# Myo5c Myosin VC in Rattus norvegicus [F1M111]

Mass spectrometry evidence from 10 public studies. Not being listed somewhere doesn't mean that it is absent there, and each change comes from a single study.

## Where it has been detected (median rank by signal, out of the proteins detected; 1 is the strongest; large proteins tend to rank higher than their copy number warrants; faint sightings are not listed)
prostate  no. 890 of 3900 (1 study)
R28 cells  no. 2000 of 4200 (1 study)
PC12 cells  no. 1900 of 3600 (1 study)
submandibular gland  no. 2200 of 4700 (1 study)
neurointermediate lobe of pituitary  no. 4000 of 7400 (2 studies, 3900 to 4200)
lung  no. 4500 of 7600 (2 studies, 3300 to 5700)
glomerulus  no. 4200 of 6200 (1 study)
bone marrow mesenchymal stromal cells  no. 4700 of 7300 (1 study)